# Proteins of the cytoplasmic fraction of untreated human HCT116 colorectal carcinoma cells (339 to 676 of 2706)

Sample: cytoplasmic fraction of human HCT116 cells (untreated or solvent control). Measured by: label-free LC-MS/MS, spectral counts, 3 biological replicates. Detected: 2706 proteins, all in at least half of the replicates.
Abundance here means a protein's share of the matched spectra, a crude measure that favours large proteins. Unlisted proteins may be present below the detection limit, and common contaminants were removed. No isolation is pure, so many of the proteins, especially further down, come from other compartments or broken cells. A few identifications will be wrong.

Gene,Description,Amount (%),Found in,Annotated in
TWF2,Twinfilin-2,0.07,3/3,cytoplasm and cytoskeleton
ME1,NADP-dependent malic enzyme,0.07,3/3,cytoplasm
CKAP4,Cytoskeleton-associated protein 4,0.07,3/3,endoplasmic reticulum and cell membrane
RPL3,Large ribosomal subunit protein uL3,0.07,3/3,nucleus and nucleolus
CAT,Catalase,0.07,3/3,peroxisome
PCNA,Proliferating cell nuclear antigen,0.069,3/3,nucleus
PDP1,"[Pyruvate dehydrogenase [acetyl-transferring]]-phosphatase 1, mitochondrial",0.069,3/3,mitochondrion
HNRNPA1,Heterogeneous nuclear ribonucleoprotein A1,0.069,3/3,nucleus and cytoplasm
PRDX5,"Peroxiredoxin-5, mitochondrial",0.069,3/3,mitochondrion and cytoplasm
USO1,General vesicular transport factor p115,0.069,3/3,cytoplasm and cytosol
ATP6V1A,V-type proton ATPase catalytic subunit A,0.068,3/3,cytoplasm and cytosol
PLEC,Plectin,0.068,3/3,cytoplasm and cytoskeleton
ACO2,"Aconitate hydratase, mitochondrial",0.068,3/3,mitochondrion
SERPINB6,Serpin B6,0.068,3/3,cytoplasm
NAP1L1,Nucleosome assembly protein 1-like 1,0.068,3/3,nucleus and melanosome
TUBA4A,Tubulin alpha-4A chain,0.068,3/3,cytoplasm and cytoskeleton
MYO1C,Unconventional myosin-Ic,0.068,3/3,cytoplasm and nucleus
ELAC2,Zinc phosphodiesterase ELAC protein 2,0.068,3/3,mitochondrion and nucleus
PPP1CA,Serine/threonine-protein phosphatase PP1-alpha catalytic subunit,0.068,3/3,cytoplasm and nucleus
GDI1,Rab GDP dissociation inhibitor alpha,0.067,3/3,cytoplasm and Golgi
ANXA11,Annexin A11,0.067,3/3,cytoplasm and melanosome
PCBP1,Poly(rC)-binding protein 1,0.067,3/3,nucleus and cytoplasm
ARHGDIA,Rho GDP-dissociation inhibitor 1,0.067,3/3,cytoplasm
HDLBP,Vigilin,0.067,3/3,cytoplasm and nucleus
HSD17B4,Peroxisomal multifunctional enzyme type 2,0.067,3/3,peroxisome
UBQLN1,Ubiquilin-1,0.067,3/3,cytoplasm and nucleus
UBE2O,(E3-independent) E2 ubiquitin-conjugating enzyme,0.067,3/3,cytoplasm and nucleus
PSMC6,26S proteasome regulatory subunit 10B,0.067,3/3,cytoplasm and nucleus
ADSS2,Adenylosuccinate synthetase isozyme 2,0.066,3/3,cytoplasm and mitochondrion
NUDCD1,NudC domain-containing protein 1,0.066,3/3,cytoplasm and nucleus
ALDH1B1,"Aldehyde dehydrogenase X, mitochondrial",0.066,3/3,mitochondrion
MAPK1,Mitogen-activated protein kinase 1,0.066,3/3,cytoplasm and cytoskeleton
DDX5,Probable ATP-dependent RNA helicase DDX5,0.066,3/3,nucleus and nucleolus
ABCF1,ATP-binding cassette sub-family F member 1,0.066,3/3,cytoplasm and nucleus
LRRC47,Leucine-rich repeat-containing protein 47,0.066,3/3,
SET,Protein SET,0.066,3/3,cytoplasm and cytosol
LRBA,Lipopolysaccharide-responsive and beige-like anchor protein,0.066,3/3,cell membrane and endoplasmic reticulum
PSMA7,Proteasome subunit alpha type-7,0.065,3/3,cytoplasm and nucleus
STRAP,Serine-threonine kinase receptor-associated protein,0.065,3/3,cytoplasm and nucleus
PSME3,Proteasome activator complex subunit 3,0.065,3/3,nucleus and cytoplasm
EIF2S2,Eukaryotic translation initiation factor 2 subunit 2,0.065,3/3,cytoplasm and cytosol
DDX1,ATP-dependent RNA helicase DDX1,0.065,3/3,nucleus and cytoplasm
ACADVL,"Very long-chain specific acyl-CoA dehydrogenase, mitochondrial",0.065,3/3,mitochondrion
BCCIP,BRCA2 and CDKN1A-interacting protein,0.065,3/3,nucleus and cytoplasm
CAST,Calpastatin,0.065,3/3,
ACSL3,Fatty acid CoA ligase Acsl3,0.065,3/3,mitochondrion and peroxisome
FARSA,Phenylalanine--tRNA ligase alpha subunit,0.065,3/3,cytoplasm
PRDX4,Peroxiredoxin-4,0.065,3/3,cytoplasm and endoplasmic reticulum
SDHA,"Succinate dehydrogenase [ubiquinone] flavoprotein subunit, mitochondrial",0.065,3/3,mitochondrion
ETFA,"Electron transfer flavoprotein subunit alpha, mitochondrial",0.065,3/3,mitochondrion
PRDX3,"Thioredoxin-dependent peroxide reductase, mitochondrial",0.065,3/3,mitochondrion and cytoplasm
RPL7A,Large ribosomal subunit protein eL8,0.064,3/3,cytoplasm
HPRT1,Hypoxanthine-guanine phosphoribosyltransferase,0.064,3/3,cytoplasm
RAB7A,Ras-related protein Rab-7a,0.064,3/3,cytoplasmic vesicle and phagosome membrane
MAT2A,S-adenosylmethionine synthase isoform type-2,0.064,3/3,
ENO2,Gamma-enolase,0.064,3/3,cytoplasm and cell membrane
EEF1A2,Elongation factor 1-alpha 2,0.064,3/3,endoplasmic reticulum
PRKAR1A,cAMP-dependent protein kinase type I-alpha regulatory subunit,0.064,3/3,cell membrane
GEMIN5,Gem-associated protein 5,0.064,3/3,nucleus and nucleoplasm
SRM,Spermidine synthase,0.064,3/3,
SERPINB1,Leukocyte elastase inhibitor,0.063,3/3,secreted and cytoplasm
ALDH18A1,Delta-1-pyrroline-5-carboxylate synthase,0.063,3/3,mitochondrion
WARS1,"Tryptophan--tRNA ligase, cytoplasmic",0.063,3/3,cytoplasm
PPA2,"Inorganic pyrophosphatase 2, mitochondrial",0.063,3/3,mitochondrion
UBAP2L,Ubiquitin-associated protein 2-like,0.063,3/3,nucleus and chromosome
GSS,Glutathione synthetase,0.063,3/3,
GLG1,Golgi apparatus protein 1,0.063,3/3,Golgi and cytoplasm
PSMD5,26S proteasome non-ATPase regulatory subunit 5,0.062,3/3,
PSMD13,26S proteasome non-ATPase regulatory subunit 13,0.062,3/3,
TRIM72,Tripartite motif-containing protein 72,0.062,3/3,cell membrane and sarcolemma
DNAJB1,DnaJ homolog subfamily B member 1,0.062,3/3,cytoplasm and nucleus
MYO1B,Unconventional myosin-Ib,0.062,3/3,
CDK1,Cyclin-dependent kinase 1,0.062,3/3,nucleus and cytoplasm
APEX1,DNA repair nuclease/redox regulator APEX1,0.062,3/3,nucleus and nucleolus
PSMA6,Proteasome subunit alpha type-6,0.062,3/3,cytoplasm and nucleus
METAP2,Methionine aminopeptidase 2,0.062,3/3,cytoplasm
ALDH7A1,Alpha-aminoadipic semialdehyde dehydrogenase,0.061,3/3,cytoplasm and cytosol
CACYBP,Calcyclin-binding protein,0.061,3/3,nucleus and cytoplasm
BAG6,Large proline-rich protein BAG6,0.061,3/3,cytoplasm and cytosol
PSMB5,Proteasome subunit beta type-5,0.061,3/3,cytoplasm and nucleus
EEF1B2,Elongation factor 1-beta,0.061,3/3,
NSF,Vesicle-fusing ATPase,0.061,3/3,cytoplasm
TXNDC5,Thioredoxin domain-containing protein 5,0.061,3/3,endoplasmic reticulum
PSMA1,Proteasome subunit alpha type-1,0.061,3/3,cytoplasm and nucleus
PXN,Paxillin,0.061,3/3,cytoplasm and cytoskeleton
RPL17,Large ribosomal subunit protein uL22,0.061,3/3,cytoplasm
RPL12,Large ribosomal subunit protein uL11,0.061,3/3,cytoplasm
COPE,Coatomer subunit epsilon,0.06,3/3,cytoplasm and Golgi
ISYNA1,Inositol-3-phosphate synthase 1,0.06,3/3,cytoplasm
PSMB1,Proteasome subunit beta type-1,0.06,3/3,cytoplasm and nucleus
HADHB,"Trifunctional enzyme subunit beta, mitochondrial",0.06,3/3,mitochondrion and endoplasmic reticulum
RPA1,Replication protein A 70 kDa DNA-binding subunit,0.06,3/3,nucleus and pml body
UMPS,Uridine 5'-monophosphate synthase,0.06,3/3,
FEN1,Flap endonuclease 1,0.06,3/3,nucleus and nucleolus
EIF3K,Eukaryotic translation initiation factor 3 subunit K,0.06,3/3,nucleus and cytoplasm
DDOST,Dolichyl-diphosphooligosaccharide--protein glycosyltransferase 48 kDa subunit,0.06,3/3,endoplasmic reticulum
FDXR,"NADPH:adrenodoxin oxidoreductase, mitochondrial",0.06,3/3,mitochondrion
CLIC4,Chloride intracellular channel protein 4,0.06,3/3,cytoplasm and cytoskeleton
ATXN10,Ataxin-10,0.06,3/3,cytoplasm and perinuclear region
CS,"Citrate synthase, mitochondrial",0.06,3/3,mitochondrion
PTBP1,Polypyrimidine tract-binding protein 1,0.06,3/3,nucleus
THOP1,Thimet oligopeptidase,0.06,3/3,cytoplasm
RCC2,Protein RCC2,0.06,3/3,nucleus and nucleolus
CSNK2A1,Casein kinase II subunit alpha,0.059,3/3,nucleus
MYL6,Myosin light polypeptide 6,0.059,3/3,
GLRX3,Glutaredoxin-3,0.059,3/3,cytoplasm and cytosol
PSMB2,Proteasome subunit beta type-2,0.059,3/3,cytoplasm and nucleus
MSN,Moesin,0.059,3/3,cell membrane and cytoplasm
ACSL5,Long-chain-fatty-acid--CoA ligase 5,0.059,3/3,mitochondrion and endoplasmic reticulum
PSMD6,26S proteasome non-ATPase regulatory subunit 6,0.059,3/3,
LETM1,Mitochondrial proton/calcium exchanger protein,0.059,3/3,mitochondrion
FH,"Fumarate hydratase, mitochondrial",0.059,3/3,mitochondrion and cytoplasm
SMS,Spermine synthase,0.059,3/3,
TPM4,Tropomyosin alpha-4 chain,0.059,3/3,cytoplasm and cytoskeleton
DDX39B,Spliceosome RNA helicase DDX39B,0.058,3/3,nucleus and cytoplasm
RRM2,Ribonucleoside-diphosphate reductase subunit M2,0.058,3/3,cytoplasm and nucleus
PRPS2,Ribose-phosphate pyrophosphokinase 2,0.058,3/3,
EIF4H,Eukaryotic translation initiation factor 4H,0.058,3/3,cytoplasm and perinuclear region
SFXN1,Sideroflexin-1,0.058,3/3,mitochondrion
EIF3G,Eukaryotic translation initiation factor 3 subunit G,0.058,3/3,cytoplasm and nucleus
PEBP1,Phosphatidylethanolamine-binding protein 1,0.058,3/3,cytoplasm
TPT1,Translationally-controlled tumor protein,0.058,3/3,cytoplasm
RPL10A,Large ribosomal subunit protein uL1,0.058,3/3,cytoplasm
RNPEP,Aminopeptidase B,0.057,3/3,secreted
MTDH,Protein LYRIC,0.057,3/3,endoplasmic reticulum and nucleus
STMN1,Stathmin,0.057,3/3,cytoplasm and cytoskeleton
VAT1,Synaptic vesicle membrane protein VAT-1 homolog,0.057,3/3,cytoplasm and mitochondrion
AKR1A1,Aldo-keto reductase family 1 member A1,0.057,3/3,cytoplasm and cytosol
ACO1,Cytoplasmic aconitate hydratase,0.057,3/3,cytoplasm and cytosol
STAT1,Signal transducer and activator of transcription 1-alpha/beta,0.057,3/3,cytoplasm and nucleus
ERP29,Endoplasmic reticulum resident protein 29,0.057,3/3,endoplasmic reticulum and melanosome
BLVRB,Flavin reductase (NADPH),0.057,3/3,cytoplasm
DDX6,Probable ATP-dependent RNA helicase DDX6,0.057,3/3,cytoplasm and p-body
ME2,"NAD-dependent malic enzyme, mitochondrial",0.057,3/3,mitochondrion
PSMC3,26S proteasome regulatory subunit 6A,0.057,3/3,cytoplasm and nucleus
SLC25A3,Solute carrier family 25 member 3,0.056,3/3,mitochondrion
APEH,Acylamino-acid-releasing enzyme,0.056,3/3,cytoplasm
SUGT1,Protein SGT1 homolog,0.056,3/3,cytoplasm and nucleus
PABPC4,Polyadenylate-binding protein 4,0.056,3/3,cytoplasm
PPP5C,Serine/threonine-protein phosphatase 5,0.056,3/3,nucleus and cytoplasm
PTPN11,Tyrosine-protein phosphatase non-receptor type 11,0.056,3/3,cytoplasm and nucleus
SEC23B,Protein transport protein Sec23B,0.056,3/3,cytoplasmic vesicle and copii-coated vesicle membrane
TXNRD1,"Thioredoxin reductase 1, cytoplasmic",0.056,3/3,cytoplasm and nucleus
GLO1,Lactoylglutathione lyase,0.056,3/3,
DIAPH1,Protein diaphanous homolog 1,0.056,3/3,cell membrane and cell projection
TPD52L2,Tumor protein D54,0.056,3/3,
RPS9,Small ribosomal subunit protein uS4,0.056,3/3,cytoplasm and nucleus
RCN1,Reticulocalbin-1,0.056,3/3,endoplasmic reticulum
DNAJC7,DnaJ homolog subfamily C member 7,0.056,3/3,cytoplasm and nucleus
SORD,Sorbitol dehydrogenase,0.056,3/3,mitochondrion and cell projection
PAPSS1,Bifunctional 3'-phosphoadenosine 5'-phosphosulfate synthase 1,0.055,3/3,
RPS13,Small ribosomal subunit protein uS15,0.055,3/3,cytoplasm and nucleus
TOMM70,Mitochondrial import receptor subunit TOM70,0.055,3/3,mitochondrion
ACTR1A,Alpha-centractin,0.055,3/3,cytoplasm and cytoskeleton
ADSL,Adenylosuccinate lyase,0.055,3/3,
NUCB1,Nucleobindin-1,0.055,3/3,Golgi and cytoplasm
PLOD1,"Procollagen-lysine,2-oxoglutarate 5-dioxygenase 1",0.055,3/3,rough endoplasmic reticulum membrane
EPB41L2,Band 4.1-like protein 2,0.055,3/3,cytoplasm and cytoskeleton
NSUN2,RNA cytosine C(5)-methyltransferase NSUN2,0.055,3/3,nucleus and nucleolus
CDV3,Protein CDV3 homolog,0.055,3/3,cytoplasm
OGA,Protein O-GlcNAcase,0.055,3/3,nucleus and cytoplasm
RPS8,Small ribosomal subunit protein eS8,0.055,3/3,cytoplasm and membrane
RPS2,Small ribosomal subunit protein uS5,0.055,3/3,cytoplasm and nucleus
U2AF2,Splicing factor U2AF 65 kDa subunit,0.055,3/3,nucleus
BZW1,eIF5-mimic protein 2,0.055,3/3,
UFD1,Ubiquitin recognition factor in ER-associated degradation protein 1,0.054,3/3,nucleus and cytoplasm
PNPO,Pyridoxine-5'-phosphate oxidase,0.054,3/3,
EIF3F,Eukaryotic translation initiation factor 3 subunit F,0.054,3/3,cytoplasm
ADH5,Alcohol dehydrogenase class-3,0.054,3/3,cytoplasm
PFAS,Phosphoribosylformylglycinamidine synthase,0.054,3/3,cytoplasm
CARS1,"Cysteine--tRNA ligase, cytoplasmic",0.054,3/3,cytoplasm
IDH1,Isocitrate dehydrogenase [NADP] cytoplasmic,0.054,3/3,cytoplasm and cytosol
OTUB1,Ubiquitin thioesterase OTUB1,0.054,3/3,cytoplasm
EIF5,Eukaryotic translation initiation factor 5,0.054,3/3,cytoplasm
FUBP1,Far upstream element-binding protein 1,0.053,3/3,nucleus
EIF4B,Eukaryotic translation initiation factor 4B,0.053,3/3,
CTSD,Cathepsin D,0.053,3/3,lysosome and melanosome
TUBB4A,Tubulin beta-4A chain,0.053,3/3,cytoplasm and cytoskeleton
RAB14,Ras-related protein Rab-14,0.053,3/3,recycling endosome and early endosome membrane
PCBP2,Poly(rC)-binding protein 2,0.053,3/3,nucleus and cytoplasm
RAB11B,Ras-related protein Rab-11B,0.053,3/3,recycling endosome membrane and cytoplasmic vesicle
FXR1,RNA-binding protein FXR1,0.053,3/3,cytoplasm and cytoplasmic ribonucleoprotein granule
TALDO1,Transaldolase,0.053,3/3,nucleus and cytoplasm
ACOX1,Peroxisomal acyl-coenzyme A oxidase 1,0.053,3/3,peroxisome
PRDX2,Peroxiredoxin-2,0.052,3/3,cytoplasm
LRRFIP1,Leucine-rich repeat flightless-interacting protein 1,0.052,3/3,nucleus and cytoplasm
CTPS1,CTP synthase 1,0.052,3/3,cytoplasm and cytosol
COMT,Catechol O-methyltransferase,0.052,3/3,cytoplasm and cell membrane
DNAJA1,DnaJ homolog subfamily A member 1,0.052,3/3,membrane and cytoplasm
PMPCA,Mitochondrial-processing peptidase subunit alpha,0.052,3/3,mitochondrion
ANP32A,Acidic leucine-rich nuclear phosphoprotein 32 family member A,0.052,3/3,nucleus and cytoplasm
TM9SF2,Transmembrane 9 superfamily member 2,0.052,3/3,endosome membrane and Golgi
RTCB,RNA-splicing ligase RtcB homolog,0.052,3/3,nucleus and cytoplasm
STXBP2,Syntaxin-binding protein 2,0.052,3/3,
ATP2B1,Plasma membrane calcium-transporting ATPase 1,0.052,3/3,cell membrane and basolateral cell membrane
PAFAH1B1,Platelet-activating factor acetylhydrolase IB subunit beta,0.051,3/3,cytoplasm and cytoskeleton
FKBP1A,Peptidyl-prolyl cis-trans isomerase FKBP1A,0.051,3/3,cytoplasm and cytosol
MLEC,Malectin,0.051,3/3,endoplasmic reticulum
HK1,Hexokinase-1,0.051,3/3,mitochondrion and cytoplasm
TWF1,Twinfilin-1,0.051,3/3,cytoplasm and cytoskeleton
CAPZB,F-actin-capping protein subunit beta,0.051,3/3,cytoplasm and cytoskeleton
RPS17,Small ribosomal subunit protein eS17,0.051,3/3,cytoplasm and nucleus
TES,Testin,0.051,3/3,cytoplasm and cell junction
AGPS,"Alkyldihydroxyacetonephosphate synthase, peroxisomal",0.051,3/3,peroxisome
PSME2,Proteasome activator complex subunit 2,0.051,3/3,
CAPRIN1,Caprin-1,0.051,3/3,cytoplasm and cytoplasmic ribonucleoprotein granule
COPS4,COP9 signalosome complex subunit 4,0.051,3/3,cytoplasm and nucleus
SRP72,Signal recognition particle subunit SRP72,0.051,3/3,cytoplasm and endoplasmic reticulum
VDAC3,Non-selective voltage-gated ion channel VDAC3,0.05,3/3,mitochondrion and membrane
RPS4X,"Small ribosomal subunit protein eS4, X isoform",0.05,3/3,cytoplasm and nucleus
SEC24C,Protein transport protein Sec24C,0.05,3/3,cytoplasmic vesicle and copii-coated vesicle membrane
IDH2,"Isocitrate dehydrogenase [NADP], mitochondrial",0.05,3/3,mitochondrion
PSMA2,Proteasome subunit alpha type-2,0.05,3/3,cytoplasm and nucleus
MAGEB2,Melanoma-associated antigen B2,0.05,3/3,
STOML2,"Stomatin-like protein 2, mitochondrial",0.05,3/3,cell membrane and mitochondrion
PUF60,Poly(U)-binding-splicing factor PUF60,0.05,3/3,nucleus
EPHA2,Ephrin type-A receptor 2,0.05,3/3,cell membrane and cell projection
PGM3,Phosphoacetylglucosamine mutase,0.05,3/3,
VDAC2,Non-selective voltage-gated ion channel VDAC2,0.05,3/3,mitochondrion and membrane
ZYX,Zyxin,0.05,3/3,cytoplasm and cytoskeleton
ACTR2,Actin-related protein 2,0.05,3/3,cytoplasm and cytoskeleton
AIMP1,Aminoacyl tRNA synthase complex-interacting multifunctional protein 1,0.05,3/3,nucleus and cytoplasm
SRI,Sorcin,0.05,3/3,cytoplasm and sarcoplasmic reticulum membrane
LRRC59,Leucine-rich repeat-containing protein 59,0.049,3/3,microsome membrane and endoplasmic reticulum
GSTO1,Glutathione S-transferase omega-1,0.049,3/3,cytoplasm and cytosol
PFKM,"ATP-dependent 6-phosphofructokinase, muscle type",0.049,3/3,cytoplasm
SHTN1,Shootin-1,0.049,3/3,perikaryon and cell projection
RAB5C,Ras-related protein Rab-5C,0.049,3/3,cell membrane and early endosome membrane
GRHPR,Glyoxylate reductase/hydroxypyruvate reductase,0.049,3/3,
CPT1A,"Carnitine O-palmitoyltransferase 1, liver isoform",0.049,3/3,mitochondrion
RBP1,Retinol-binding protein 1,0.049,3/3,cytoplasm and lipid droplet
TK1,"Thymidine kinase, cytosolic",0.049,3/3,cytoplasm
CYRIB,CYFIP-related Rac1 interactor B,0.049,3/3,membrane and mitochondrion
RHOA,Transforming protein RhoA,0.049,3/3,cell membrane and cytoplasm
NAP1L4,Nucleosome assembly protein 1-like 4,0.049,3/3,nucleus and cytoplasm
NUDT5,ADP-sugar pyrophosphatase,0.049,3/3,nucleus
RPL8,Large ribosomal subunit protein uL2,0.049,3/3,cytoplasm
CCDC47,PAT complex subunit CCDC47,0.048,3/3,endoplasmic reticulum and rough endoplasmic reticulum membrane
TUBB4B,Tubulin beta-4B chain,0.048,3/3,cytoplasm and cytoskeleton
EIF3H,Eukaryotic translation initiation factor 3 subunit H,0.048,3/3,cytoplasm
SOD1,Superoxide dismutase [Cu-Zn],0.048,3/3,cytoplasm and nucleus
SRP68,Signal recognition particle subunit SRP68,0.048,3/3,cytoplasm and nucleus
TSN,Translin,0.048,3/3,cytoplasm and nucleus
GALE,UDP-glucose 4-epimerase,0.048,3/3,
FABP5,Fatty acid-binding protein 5,0.048,3/3,cytoplasm and nucleus
GSN,Gelsolin,0.048,3/3,cytoplasm and cytoskeleton
ARCN1,Coatomer subunit delta,0.048,3/3,cytoplasm and Golgi
PSMB3,Proteasome subunit beta type-3,0.048,3/3,cytoplasm and nucleus
EIF2AK2,"Interferon-induced, double-stranded RNA-activated protein kinase",0.048,3/3,cytoplasm and nucleus
PSMA5,Proteasome subunit alpha type-5,0.048,3/3,cytoplasm and nucleus
TSR1,Pre-rRNA-processing protein TSR1 homolog,0.048,3/3,nucleus and nucleolus
YWHAB,14-3-3 protein beta/alpha,0.048,3/3,cytoplasm and melanosome
PTGES3,Prostaglandin E synthase 3,0.048,3/3,cytoplasm
HK2,Hexokinase-2,0.047,3/3,mitochondrion and cytoplasm
ACADM,"Medium-chain specific acyl-CoA dehydrogenase, mitochondrial",0.047,3/3,mitochondrion
BSG,Basigin,0.047,3/3,melanosome and cell membrane
DCTN1,Dynactin subunit 1,0.047,3/3,cytoplasm and cytoskeleton
IMPA1,Inositol monophosphatase 1,0.047,3/3,cytoplasm
NFKB2,Nuclear factor NF-kappa-B p100 subunit,0.047,3/3,nucleus and cytoplasm
USP14,Ubiquitin carboxyl-terminal hydrolase 14,0.047,3/3,cytoplasm and cell membrane
TFG,Protein TFG,0.047,3/3,endoplasmic reticulum
P4HA1,Prolyl 4-hydroxylase subunit alpha-1,0.047,3/3,endoplasmic reticulum
CTTN,Src substrate cortactin,0.047,3/3,cytoplasm and cytoskeleton
GRSF1,G-rich sequence factor 1,0.047,3/3,mitochondrion and cytoplasm
PSMD12,26S proteasome non-ATPase regulatory subunit 12,0.047,3/3,
CYB5B,Cytochrome b5 type B,0.047,3/3,mitochondrion
NIBAN2,Protein Niban 2,0.047,3/3,cytoplasm and cytosol
ECHS1,"Enoyl-CoA hydratase, mitochondrial",0.047,3/3,mitochondrion
SEC23IP,SEC23-interacting protein,0.046,3/3,cytoplasmic vesicle and copii-coated vesicle membrane
SEPTIN9,Septin-9,0.046,3/3,cytoplasm and cytoskeleton
CYB5R3,NADH-cytochrome b5 reductase 3,0.046,3/3,endoplasmic reticulum and mitochondrion
NUP155,Nuclear pore complex protein Nup155,0.046,3/3,nucleus and nuclear pore complex
AP3D1,AP-3 complex subunit delta-1,0.046,3/3,cytoplasm and Golgi
PPID,Peptidyl-prolyl cis-trans isomerase D,0.046,3/3,cytoplasm and nucleus
HUWE1,E3 ubiquitin-protein ligase HUWE1,0.046,3/3,cytoplasm and nucleus
ADK,Adenosine kinase,0.046,3/3,nucleus and cytoplasm
SDHB,"Succinate dehydrogenase [ubiquinone] iron-sulfur subunit, mitochondrial",0.046,3/3,mitochondrion
RPL9,Large ribosomal subunit protein uL6,0.046,3/3,cytoplasm
SCRN1,Secernin-1,0.046,3/3,cytoplasm
PPP2R2A,Serine/threonine-protein phosphatase 2A 55 kDa regulatory subunit B alpha isoform,0.046,3/3,
GSPT1,Eukaryotic peptide chain release factor GTP-binding subunit ERF3A,0.046,3/3,
ACAT1,"Acetyl-CoA acetyltransferase, mitochondrial",0.046,3/3,mitochondrion
SERPINB9,Serpin B9,0.046,3/3,cytoplasm
KLC2,Kinesin light chain 2,0.046,3/3,cytoplasm and cytoskeleton
PDHA1,"Pyruvate dehydrogenase E1 component subunit alpha, somatic form, mitochondrial",0.045,3/3,mitochondrion
CCAR2,Cell cycle and apoptosis regulator protein 2,0.045,3/3,nucleus and cytoplasm
SAE1,SUMO-activating enzyme subunit 1,0.045,3/3,nucleus
UNC45A,Protein unc-45 homolog A,0.045,3/3,cytoplasm and perinuclear region
HSPA4L,Heat shock 70 kDa protein 4L,0.045,3/3,cytoplasm and nucleus
CBX3,Chromobox protein homolog 3,0.045,3/3,nucleus
DNM2,Dynamin-2,0.045,3/3,cytoplasm and cytoskeleton
CLPX,"ATP-dependent clpX-like chaperone, mitochondrial",0.045,3/3,mitochondrion
USP10,Ubiquitin carboxyl-terminal hydrolase 10,0.045,3/3,cytoplasm and nucleus
DYNC1I2,Cytoplasmic dynein 1 intermediate chain 2,0.045,3/3,cytoplasm and cytoskeleton
RPS20,Small ribosomal subunit protein uS10,0.045,3/3,cytoplasm
RTN4,Reticulon-4,0.045,3/3,endoplasmic reticulum and cell membrane
ATP5PO,"ATP synthase peripheral stalk subunit OSCP, mitochondrial",0.045,3/3,mitochondrion
ATP5PB,"ATP synthase peripheral stalk subunit b, mitochondrial",0.045,3/3,mitochondrion
HAT1,Histone acetyltransferase type B catalytic subunit,0.044,3/3,nucleus and mitochondrion
TAGLN2,Transgelin-2,0.044,3/3,
DBN1,Drebrin,0.044,3/3,cytoplasm and cell projection
TKFC,Triokinase/FMN cyclase,0.044,3/3,
TXNL1,Thioredoxin-like protein 1,0.044,3/3,cytoplasm and nucleus
PLCB3,"1-phosphatidylinositol 4,5-bisphosphate phosphodiesterase beta-3",0.044,3/3,cytoplasm and membrane
DCXR,L-xylulose reductase,0.044,3/3,membrane
SEC31A,Protein transport protein Sec31A,0.044,3/3,cytoplasm and cytoplasmic vesicle
UBE2N,Ubiquitin-conjugating enzyme E2 N,0.044,3/3,nucleus and cytoplasm
HDHD5,Haloacid dehalogenase-like hydrolase domain-containing 5,0.044,3/3,
ITGA2,Integrin alpha-2,0.044,3/3,membrane
NANS,N-acetylneuraminate-9-phosphate synthase,0.044,3/3,
PSMD7,26S proteasome non-ATPase regulatory subunit 7,0.044,3/3,
PRRC2C,Protein PRRC2C,0.044,3/3,cytoplasm and stress granule
BTF3,Transcription factor BTF3,0.044,3/3,cytoplasm and nucleus
EPCAM,Epithelial cell adhesion molecule,0.044,3/3,lateral cell membrane and cell junction
DLAT,"Dihydrolipoyllysine-residue acetyltransferase component of pyruvate dehydrogenase complex, mitochondrial",0.044,3/3,mitochondrion
EFHD2,EF-hand domain-containing protein D2,0.044,3/3,membrane raft
EHD1,EH domain-containing protein 1,0.044,3/3,recycling endosome membrane and early endosome membrane
ANXA7,Annexin A7,0.044,3/3,
LGALS3,Galectin-3,0.044,3/3,cytoplasm and nucleus
RPL27,Large ribosomal subunit protein eL27,0.044,3/3,cytoplasm and cytosol
APRT,Adenine phosphoribosyltransferase,0.044,3/3,cytoplasm
ATL3,Atlastin-3,0.044,3/3,endoplasmic reticulum
RBBP7,Histone-binding protein RBBP7,0.043,3/3,nucleus
DDX19A,ATP-dependent RNA helicase DDX19A,0.043,3/3,cytoplasm and nucleus
TMOD3,Tropomodulin-3,0.043,3/3,cytoplasm and cytoskeleton
MOV10,Helicase MOV-10,0.043,3/3,cytoplasm and p-body
MPST,3-mercaptopyruvate sulfurtransferase,0.043,3/3,cytoplasm and mitochondrion
PPP1R7,Protein phosphatase 1 regulatory subunit 7,0.043,3/3,nucleus
DLST,"Dihydrolipoyllysine-residue succinyltransferase component of 2-oxoglutarate dehydrogenase complex, mitochondrial",0.043,3/3,mitochondrion and nucleus
RAB1B,Ras-related protein Rab-1B,0.043,3/3,cytoplasm and membrane
YWHAQ,14-3-3 protein theta,0.043,3/3,cytoplasm
NQO1,NAD(P)H dehydrogenase [quinone] 1,0.043,3/3,cytoplasm and cytosol
XPO5,Exportin-5,0.043,2/3,nucleus and cytoplasm
IARS2,"Isoleucine--tRNA ligase, mitochondrial",0.043,3/3,mitochondrion
KPNA6,Importin subunit alpha-7,0.043,3/3,
UGP2,UTP--glucose-1-phosphate uridylyltransferase,0.043,3/3,cytoplasm
ARPC2,Actin-related protein 2/3 complex subunit 2,0.043,3/3,cytoplasm and cytoskeleton
SEPTIN2,Septin-2,0.043,3/3,cytoplasm and cytoskeleton